## TREX2, Three prime repair exonuclease 2 in Homo sapiens

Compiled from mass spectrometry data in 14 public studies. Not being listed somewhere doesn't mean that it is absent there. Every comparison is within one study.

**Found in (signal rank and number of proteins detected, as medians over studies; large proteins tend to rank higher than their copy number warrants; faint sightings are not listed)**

stratum corneum  rank 110 of 3500 (1 study)
skin  rank 630 of 1300 (4 studies, 320 to 2100)
organotypic epidermis  rank 1500 of 6700 (1 study)
pancreatic duct-like organoids  rank 2400 of 4200 (1 study)
colon organoids  rank 4000 of 7400 (1 study)
skin organoid epidermis  rank 4300 of 7100 (1 study)
melanoma  rank 4600 of 7300 (1 study)
head and neck squamous cell carcinoma tumor  rank 5400 of 9200 (1 study)
iPSC-derived dopaminergic neurons  rank 6100 of 8800 (1 study)

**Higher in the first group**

laser-microdissected inner epidermis (excluding stratum corneum) of human skin biopsies | lesional vs non-lesional skin of psoriasis patients | 2.4x (n=8)

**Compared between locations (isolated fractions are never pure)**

Homo sapiens A549 cells | late vs early endosomes, infected without amphotericin B | 1.5x higher (n=3)